emtA – Endo-type membrane-bound lytic murein transglycosylase A, Escherichia coli

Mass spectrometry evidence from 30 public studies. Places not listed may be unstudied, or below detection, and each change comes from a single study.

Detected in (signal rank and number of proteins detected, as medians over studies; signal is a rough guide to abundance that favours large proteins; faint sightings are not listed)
* cultured cells  rank 1100 of 2100 (21 studies, middle half 1000 to 1400)
* cultured cells (Escherichia coli with Escherichia phage hildybeyeler)  rank 1500 of 2400 (1 study)
* biofilm  rank 1600 of 2400 (1 study)

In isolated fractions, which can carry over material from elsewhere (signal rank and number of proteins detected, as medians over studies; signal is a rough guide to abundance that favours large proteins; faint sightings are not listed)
* cultured cells, insoluble fraction  rank 170 of 2100 (1 study)
* cultured cells, membrane vesicles, gradient fraction 10  rank 160 of 1100 (1 study)
* cultured cells, membrane vesicles  rank 200 of 1500 (1 study)
* cultured cells, extracellular vesicles  rank 120 of 580 (1 study)
* cultured cells, membrane vesicles, gradient fraction 8  rank 300 of 2000 (1 study)
* cultured cells, membrane vesicles, gradient fraction 11  rank 360 of 1900 (1 study)
* cultured cells, membrane vesicles, gradient fraction 7  rank 410 of 2000 (1 study)
* cultured cells, protein aggregates  rank 530 of 2400 (1 study)
* cultured cells, membranes  rank 530 of 2000 (1 study)
* cultured cells, membrane vesicles, gradient fraction 6  rank 540 of 2000 (1 study)

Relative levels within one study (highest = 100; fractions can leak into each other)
* fractions of cultured cells: membrane vesicles 100, membrane vesicles, gradient fraction 10 91, membrane vesicles, gradient fraction 8 85, membrane vesicles, gradient fraction 11 64, down to membrane vesicles, gradient fraction 2 10
* fractions of cultured cells: Tris/SDS-soluble fraction 100, Tris/Triton X-100-soluble fraction 8

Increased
* 90 min outgrowth vs stationary phase (0 min), in Escherichia coli K-12 cells growing in LB: 3.5-fold (n=2)
* exponential phase vs lag phase, in Escherichia coli K-12 DH5α cells grown in M9LB medium: 1.4-fold (n=3)
* tolC ybjP double deletion vs wild type, exponential phase, in Escherichia coli BW25113 cells grown in Mueller Hinton broth, exponential phase: 1.8-fold (n=3)
* tsp deletion vs wild type, in Escherichia coli K-12 MG1655 cells in late stationary phase LB culture: 2.2-fold (n=3)

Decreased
* editing-deficient IleRS vs wild-type IleRS, both with clpB deletion and valine added, in Escherichia coli K-12 cells: 2.1-fold (n=4)
* editing-deficient IleRS vs wild-type IleRS, both with clpB deletion and norvaline added, in Escherichia coli K-12 cells: 1.7-fold (n=4)
* valine added vs no addition, editing-deficient IleRS with clpB deletion, in Escherichia coli K-12 cells: 2.2-fold (n=4)
* norvaline added vs no addition, editing-deficient IleRS with clpB deletion, in Escherichia coli K-12 cells: 2-fold (n=4); this study has 2 more such comparisons
* periplasmic hGH production (Hbp signal peptide) vs empty vector, in Escherichia coli W3110 Δrha cells carrying a rhamnose-inducible expression vector, grown in LB: quantified only in empty vector (n=3)
* carbon starvation (4 h in M9 salts without carbon) vs exponential growth in LB, in Escherichia coli K-12 cultures grown in LB: 2.5-fold (n=2)
* stationary phase (22 h) vs exponential phase (3 h), in Escherichia coli BLR(DE3) cells grown in Luria Bertani broth: 3.6-fold (n=5)
* Resc4 expression vs natural metC expression, in soluble fraction of E. coli delta metC cells grown in minimal medium to stationary phase: quantified only in metC soluble (n=3)

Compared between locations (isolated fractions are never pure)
* Tris/SDS-soluble fraction vs Tris-soluble fraction, in Escherichia coli K-12 MG1655 cells grown in LB to early stationary phase: quantified only in SDS-soluble (n=3)
* outer membrane vesicles vs parent whole bacteria, in Escherichia coli cultured cells: quantified only in OMVs (n=3)